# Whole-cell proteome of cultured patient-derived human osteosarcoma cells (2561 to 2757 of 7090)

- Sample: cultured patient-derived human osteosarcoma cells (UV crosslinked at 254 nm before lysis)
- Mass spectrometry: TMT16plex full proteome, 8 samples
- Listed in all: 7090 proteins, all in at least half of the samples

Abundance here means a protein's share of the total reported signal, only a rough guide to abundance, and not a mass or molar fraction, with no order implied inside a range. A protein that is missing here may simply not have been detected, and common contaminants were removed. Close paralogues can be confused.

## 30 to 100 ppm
gene	protein_id	description
A0A087WV05	A0A087WV05	c-Myc-binding protein
AASS	Q9UDR5	Alpha-aminoadipic semialdehyde synthase, mitochondrial
ABCB10	Q9NRK6	ATP-binding cassette sub-family B member 10, mitochondrial
ACYP1	G3V2U7	Acylphosphatase
AKAP8	O43823	A-kinase anchor protein 8
ALDOC	P09972	Fructose-bisphosphate aldolase C
ANKZF1	Q9H8Y5	tRNA endonuclease ANKZF1
ANO10	Q9NW15	Anoctamin-10
AP2S1	M0QYZ2	AP-2 complex subunit sigma
ARID4B	Q4LE39	AT-rich interactive domain-containing protein 4B
ASCC1	Q8N9N2	Activating signal cointegrator 1 complex subunit 1
ASL	P04424	Argininosuccinate lyase
ATP2B1	P20020	Plasma membrane calcium-transporting ATPase 1
ATP6V0D1	F5GYQ1	V-type proton ATPase subunit d 1
AVL9	Q8NBF6	Late secretory pathway protein AVL9 homolog
BIRC2	E9PMH5	Baculoviral IAP repeat-containing protein 2
BLM	H0YNU5	Bloom syndrome protein
BRCC3	P46736	Lys-63-specific deubiquitinase BRCC36
BUD23	O43709	18S rRNA (guanine-N(7))-methyltransferase
C16orf58	H3BSM7	RUS1 family protein C16orf58
C1orf198	Q9H425	Uncharacterized protein C1orf198
CAPZA1	P52907	F-actin-capping protein subunit alpha-1
CASP7	P55210	Caspase-7
CCDC9	Q9Y3X0	Coiled-coil domain-containing protein 9
CCDC90B	E9PKQ5	Coiled-coil domain-containing protein 90B, mitochondrial
CD46	P15529	Membrane cofactor protein
CEMIP2	Q9UHN6	Cell surface hyaluronidase CEMIP2
CEP290	J3KNF5	Centrosomal protein of 290 kDa
CHAF1B	Q13112	Chromatin assembly factor 1 subunit B
CHD2	O14647	Chromodomain-helicase-DNA-binding protein 2
CKAP2	Q8WWK9	Cytoskeleton-associated protein 2
CLEC16A	Q2KHT3	Protein CLEC16A
COG2	Q14746	Conserved oligomeric Golgi complex subunit 2
COG3	Q96JB2	Conserved oligomeric Golgi complex subunit 3
COG7	P83436	Conserved oligomeric Golgi complex subunit 7
COPS7B	J3KQ34	COP9 signalosome complex subunit 7b
COQ8A	Q8NI60	Atypical kinase COQ8A, mitochondrial
CPM	P14384	Carboxypeptidase M
CRYZL1	O95825	Quinone oxidoreductase-like protein 1
CYB5B	O43169	Cytochrome b5 type B
DAD1	F5GXX5	Dolichyl-diphosphooligosaccharide--protein glycosyltransferase subunit DAD1
DBR1	Q9UK59	Lariat debranching enzyme
DCAF1	Q9Y4B6	DDB1- and CUL4-associated factor 1
DCXR	J3KS22	L-xylulose reductase
DDA1	Q9BW61	DET1- and DDB1-associated protein 1
DDAH1	O94760	N(G),N(G)-dimethylarginine dimethylaminohydrolase 1
DDI2	Q5TDH0	Protein DDI1 homolog 2
DDX28	Q9NUL7	Probable ATP-dependent RNA helicase DDX28
DIAPH3	Q9NSV4	Protein diaphanous homolog 3
DNAJB11	Q9UBS4	DnaJ homolog subfamily B member 11
DNPH1	H0Y8X4	2'-deoxynucleoside 5'-phosphate N-hydrolase 1
DRAP1	C9JCC6	Dr1-associated corepressor
EIF1AX	P47813	Eukaryotic translation initiation factor 1A, X-chromosomal
ELMSAN1	A0A0A0MSU2	ELM2 and SANT domain-containing protein 1
EMC3	Q9P0I2	ER membrane protein complex subunit 3
EMSY	E9PMC9	BRCA2-interacting transcriptional repressor EMSY
ENO2	P09104	Gamma-enolase
EPN1	Q9Y6I3	Epsin-1
EXOSC3	Q9NQT5	Exosome complex component RRP40
EXOSC7	Q15024	Exosome complex component RRP42
F5H5P2	F5H5P2	2-oxoisovalerate dehydrogenase subunit alpha
FAHD2A	Q96GK7	Oxaloacetate tautomerase FAHD2A, mitochondrial
FAM21A	F8W7U3	WASH complex subunit FAM21A
FASTKD2	Q9NYY8	FAST kinase domain-containing protein 2, mitochondrial
FER	P16591	Tyrosine-protein kinase Fer
FMR1	Q06787	Fragile X messenger ribonucleoprotein 1
FNBP1L	Q5T0N5	Formin-binding protein 1-like
FOXRED1	Q96CU9	FAD-dependent oxidoreductase domain-containing protein 1
FTL	P02792	Ferritin light chain
FUT8	Q9BYC5	Alpha-(1,6)-fucosyltransferase
GALNT7	Q86SF2	N-acetylgalactosaminyltransferase 7
GGCT	O75223	Gamma-glutamylcyclotransferase
GIPC1	O14908	PDZ domain-containing protein GIPC1
GPX4	A0A087WT12	Glutathione peroxidase
GTF2E1	P29083	General transcription factor IIE subunit 1
GTF3C5	Q9Y5Q8	General transcription factor 3C polypeptide 5
GTF3C6	Q969F1	General transcription factor 3C polypeptide 6
H6PD	O95479	GDH/6PGL endoplasmic bifunctional protein
HABP4	Q5JVS0	Intracellular hyaluronan-binding protein 4
HEATR3	Q7Z4Q2	HEAT repeat-containing protein 3
HPDL	Q96IR7	4-hydroxyphenylpyruvate dioxygenase-like protein
HSD17B7	P56937	3-keto-steroid reductase/17-beta-hydroxysteroid dehydrogenase 7
IMP4	H0Y714	U3 small nucleolar ribonucleoprotein protein IMP4
INTS6	Q9UL03	Integrator complex subunit 6
IPO11	Q9UI26	Importin-11
IRF2BP2	Q7Z5L9	Interferon regulatory factor 2-binding protein 2
KPNA1	P52294	Importin subunit alpha-5
LACTB2	Q53H82	Endoribonuclease LACTB2
LAMP1	P11279	Lysosome-associated membrane glycoprotein 1
LEMD3	Q9Y2U8	Inner nuclear membrane protein Man1
LRCH3	Q96II8	DISP complex protein LRCH3
MAGED1	Q9Y5V3	Melanoma-associated antigen D1
MAP2K2	P36507	Dual specificity mitogen-activated protein kinase kinase 2
MED17	E9PKQ4	Mediator of RNA polymerase II transcription subunit 17
METTL13	Q8N6R0	eEF1A lysine and N-terminal methyltransferase
MGAT2	Q10469	Alpha-1,6-mannosyl-glycoprotein 2-beta-N-acetylglucosaminyltransferase
MICOS13	A0A140TA84	MICOS complex subunit MIC13
MKRN2	C9J494	Probable E3 ubiquitin-protein ligase makorin-2
MME	P08473	Neprilysin
MOXD1	Q6UVY6	DBH-like monooxygenase protein 1
MRPL28	A2IDC6	39S ribosomal protein L28, mitochondrial
MRPL39	Q9NYK5	Large ribosomal subunit protein mL39
MRRF	Q96E11	Ribosome-recycling factor, mitochondrial
MTMR2	C9JEX3	Myotubularin-related protein 2
MYEF2	A0A0A0MQW0	Myelin expression factor 2
NADSYN1	Q6IA69	Glutamine-dependent NAD(+) synthetase
NCAM1	A0A087WWD4	Neural cell adhesion molecule 1
NDUFA7	O95182	NADH dehydrogenase [ubiquinone] 1 alpha subcomplex subunit 7
NDUFB6	O95139	NADH dehydrogenase [ubiquinone] 1 beta subcomplex subunit 6
NDUFC2	O95298	NADH dehydrogenase [ubiquinone] 1 subunit C2
NDUFS4	O43181	NADH dehydrogenase [ubiquinone] iron-sulfur protein 4, mitochondrial
NDUFS6	O75380	NADH dehydrogenase [ubiquinone] iron-sulfur protein 6, mitochondrial
NEK7	Q8TDX7	Serine/threonine-protein kinase Nek7
NEU1	E9PIF4	Sialidase-1
NF1	P21359	Neurofibromin
NFIX	K7EN08	Nuclear factor 1
NGDN	G3V4G1	Neuroguidin
NIPSNAP2	O75323	Protein NipSnap homolog 2
NOL10	Q9BSC4	Nucleolar protein 10
NRP1	E9PEP6	Neuropilin-1
NSUN4	Q96CB9	5-cytosine rRNA methyltransferase NSUN4
NSUN5	Q96P11	28S rRNA (cytosine-C(5))-methyltransferase
ODF2	Q5BJF6	Outer dense fiber protein 2
ORC4	O43929	Origin recognition complex subunit 4
OXR1	Q8N573	Oxidation resistance protein 1
OXSR1	O95747	Serine/threonine-protein kinase OSR1
P4HA2	O15460	Prolyl 4-hydroxylase subunit alpha-2
PARD3	Q5VWV2	Partitioning defective 3 homolog
PARG	Q86W56	Poly(ADP-ribose) glycohydrolase
PAXBP1	Q9Y5B6	PAX3- and PAX7-binding protein 1
PCDHA11	Q9Y5I1	Protocadherin alpha-11
PCYT2	Q99447	Ethanolamine-phosphate cytidylyltransferase
PEAK1	Q9H792	Inactive tyrosine-protein kinase PEAK1
PGRMC1	O00264	Membrane-associated progesterone receptor component 1
PI4KB	A0A0B4J1S8	Phosphatidylinositol 4-kinase beta
PIP4K2C	Q8TBX8	Phosphatidylinositol 5-phosphate 4-kinase type-2 gamma
PLEKHA5	Q9HAU0	Pleckstrin homology domain-containing family A member 5
PLPBP	O94903	Pyridoxal phosphate homeostasis protein
POLD3	Q15054	DNA polymerase delta subunit 3
POLR3C	Q9BUI4	DNA-directed RNA polymerase III subunit RPC3
PPIC	P45877	Peptidyl-prolyl cis-trans isomerase C
PPIL4	Q8WUA2	Peptidyl-prolyl cis-trans isomerase-like 4
PPP1R21	Q6ZMI0	Protein phosphatase 1 regulatory subunit 21
PPP2R1B	P30154	Serine/threonine-protein phosphatase 2A 65 kDa regulatory subunit A beta isoform
PPP2R2A	P63151	Serine/threonine-protein phosphatase 2A 55 kDa regulatory subunit B alpha isoform
PRKACA	P17612	cAMP-dependent protein kinase catalytic subunit alpha
PRORP	O15091	Mitochondrial ribonuclease P catalytic subunit
PSD3	E5RIH3	PH and SEC7 domain-containing protein 3
PSMB8	P28062	Proteasome subunit beta type-8
PSMG2	K7ENR6	Proteasome assembly chaperone 2
PTPN9	A0A0A0MR09	Tyrosine-protein phosphatase non-receptor type 9
PTPRF	P10586	Receptor-type tyrosine-protein phosphatase F
PXDN	Q92626	Peroxidasin homolog
QSOX2	Q6ZRP7	Sulfhydryl oxidase 2
RANBP9	Q96S59	Ran-binding protein 9
RB1CC1	Q8TDY2	RB1-inducible coiled-coil protein 1
RBBP7	Q16576	Histone-binding protein RBBP7
RBM5	P52756	RNA-binding protein 5
RBM7	J3KPD3	RNA binding motif protein 7, isoform CRA_c
RMDN1	Q96DB5	Regulator of microtubule dynamics protein 1
RMND1	Q9NWS8	Required for meiotic nuclear division protein 1 homolog
RNASEH2B	A0A087WXR7	Ribonuclease H2 subunit B
SCCPDH	Q8NBX0	Saccharopine dehydrogenase-like oxidoreductase
SCD	O00767	Stearoyl-CoA desaturase
SEL1L	Q9UBV2	Protein sel-1 homolog 1
SLC16A1	P53985	Monocarboxylate transporter 1
SLFN5	Q08AF3	Schlafen family member 5
SMARCA1	B7ZLQ5	Probable global transcription activator SNF2L1
SNRPC	A0A0A0MRR7	U1 small nuclear ribonucleoprotein C
SNRPD3	P62318	Small nuclear ribonucleoprotein Sm D3
SNX17	Q15036	Sorting nexin-17
SNX4	O95219	Sorting nexin-4
SSFA2	E9PHV5	Sperm-specific antigen 2
STAG1	Q8WVM7	Cohesin subunit SA-1
STAU2	Q9NUL3	Double-stranded RNA-binding protein Staufen homolog 2
STXBP3	O00186	Syntaxin-binding protein 3
SUMF2	A8MXB9	Sulfatase-modifying factor 2
TAF15	Q92804	TATA-binding protein-associated factor 2N
TAX1BP1	B8ZZD4	Tax1-binding protein 1
TBC1D2B	Q9UPU7	TBC1 domain family member 2B
TBL1XR1	Q9BZK7	F-box-like/WD repeat-containing protein TBL1XR1
TERF2	Q15554	Telomeric repeat-binding factor 2
TEX264	Q9Y6I9	Testis-expressed protein 264
THUMPD3	Q9BV44	tRNA (guanine(6)-N(2))-methyltransferase THUMP3
TMED4	Q7Z7H5	Transmembrane emp24 domain-containing protein 4
TNPO2	O14787	Transportin-2
TPT1	A0A0B4J2C3	Translationally-controlled tumor protein
UBE4A	Q14139	Ubiquitin conjugation factor E4 A
UTP3	Q9NQZ2	Something about silencing protein 10
VPS16	Q9H269	Vacuolar protein sorting-associated protein 16 homolog
VPS29	F8VXU5	Vacuolar protein sorting-associated protein 29
WAC	Q9BTA9	WW domain-containing adapter protein with coiled-coil
WWC2	Q6AWC2	Protein WWC2
YKT6	O15498	Synaptobrevin homolog YKT6
YRDC	Q86U90	Threonylcarbamoyl-AMP synthase
YTHDC2	Q9H6S0	3'-5' RNA helicase YTHDC2
ZMYM4	Q5VZL5	Zinc finger MYM-type protein 4